SEC61A2 – Protein transport protein Sec61 subunit alpha isoform 2 in Bos taurus

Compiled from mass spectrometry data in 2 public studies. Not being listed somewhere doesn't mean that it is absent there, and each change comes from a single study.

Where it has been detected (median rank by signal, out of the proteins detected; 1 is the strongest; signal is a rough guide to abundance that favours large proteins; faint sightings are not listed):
* myoblasts [rank 860 of 4800 (1 study)]
* sperm [rank 1700 of 2500 (1 study)]

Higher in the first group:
* conventional differentiation medium vs undifferentiated myoblasts in myoblast medium — primary bovine myoblast lines derived from skeletal muscle and expanded in culture — 1.7× (n=2)